# AXL proximity partners in unstimulated human LN229 glioblastoma cells by BioID

AXL is a TAM-family receptor tyrosine kinase activated by GAS6 and often overexpressed in tumours, including glioblastoma. An AXL–BirA biotin ligase fusion was expressed in LN229 glioblastoma cells, which also make AXL of their own, and proteins biotinylated near the receptor were captured on streptavidin. Cells expressing BirA alone were the background control, and neither set of cells was stimulated with GAS6.

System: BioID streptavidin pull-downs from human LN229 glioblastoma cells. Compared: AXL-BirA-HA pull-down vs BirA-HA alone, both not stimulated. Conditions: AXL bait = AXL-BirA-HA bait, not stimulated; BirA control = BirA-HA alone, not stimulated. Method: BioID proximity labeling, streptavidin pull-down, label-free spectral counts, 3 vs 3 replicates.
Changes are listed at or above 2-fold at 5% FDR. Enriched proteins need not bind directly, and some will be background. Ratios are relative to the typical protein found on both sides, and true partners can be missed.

Of 307 proteins compared, 38 were enriched.

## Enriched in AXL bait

| gene name | accession | description | fold change |
| --- | --- | --- | --- |
| UTRN | P46939 | Utrophin | 35× |
| TNS3 | Q68CZ2 | Tensin-3 | 31× |
| TLN1 | Q9Y490 | Talin-1 | 15× |
| TAGLN2 | P37802 | Transgelin-2 | 14× |
| AKAP12 | Q02952 | A-kinase anchor protein 12 | 14× |
| SEPTIN9 | Q9UHD8 | Septin-9 | 14× |
| ESYT1 | Q9BSJ8 | Extended synaptotagmin-1 | 11× |
| AHNAK | Q09666 | Neuroblast differentiation-associated protein AHNAK | 7.9× |
| LYPLA2 | O95372 | Acyl-protein thioesterase 2 | 7.9× |
| ACTB | P60709 | Actin, cytoplasmic 1 | 4.5× |

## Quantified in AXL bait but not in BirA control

| gene | accession | name | replicates detected |
| --- | --- | --- | --- |
| AXL | P30530 | Tyrosine-protein kinase receptor UFO | 3/3 |
| EPB41L2 | O43491 | Band 4.1-like protein 2 | 3/3 |
| SLC3A2 | P08195 | Amino acid transporter heavy chain SLC3A2 | 3/3 |
| ERBIN | Q96RT1 | Erbin | 3/3 |
| NIBAN2 | Q96TA1 | Protein Niban 2 | 3/3 |
| CSPG4 | Q6UVK1 | Chondroitin sulfate proteoglycan 4 | 3/3 |
| DSG2 | Q14126 | Desmoglein-2 | 3/3 |
| RAI14 | Q9P0K7 | Ankycorbin | 3/3 |
| HSP90AB1 | P08238 | Heat shock protein HSP 90-beta | 3/3 |
| ZC3HAV1 | Q7Z2W4 | Zinc finger CCCH-type antiviral protein 1 | 3/3 |
| AHNAK2 | Q8IVF2 | Protein AHNAK2 | 3/3 |
| EHBP1 | Q8NDI1 | EH domain-binding protein 1 | 3/3 |
| CTNND1 | O60716 | Catenin delta-1 | 3/3 |
| SPTAN1 | Q13813 | Spectrin alpha chain, non-erythrocytic 1 | 3/3 |
| ROBO1 | Q9Y6N7 | Roundabout homolog 1 | 3/3 |
| AFDN | P55196 | Afadin | 3/3 |
| STAT1 | P42224 | Signal transducer and activator of transcription 1-alpha/beta | 3/3 |
| ADD3 | Q9UEY8 | Gamma-adducin | 3/3 |
| YKT6 | O15498 | Synaptobrevin homolog YKT6 | 3/3 |
| DLG1 | Q12959 | Disks large homolog 1 | 3/3 |
| SCRIB | Q14160 | Protein scribble homolog | 3/3 |
| EPB41 | P11171 | Protein 4.1 | 3/3 |
| TIPRL | O75663 | TIP41-like protein | 3/3 |
| ESYT2 | A0FGR8 | Extended synaptotagmin-2 | 3/3 |
| DLG5 | Q8TDM6 | Disks large homolog 5 | 3/3 |
| CD44 | P16070 | CD44 antigen | 3/3 |
| PDLIM4 | P50479 | PDZ and LIM domain protein 4 | 3/3 |
| PPFIBP1 | Q86W92 | Liprin-beta-1 | 3/3 |

Focal adhesion and cortical actin proteins stand out, among them tensin-3, talin-1, utrophin, transgelin-2 and septin-9. Junction scaffolds such as catenin delta-1, erbin and scribble are also enriched. The AXL signal mostly reflects the overexpressed bait, and proximity labelling captures neighbours as well as direct binders.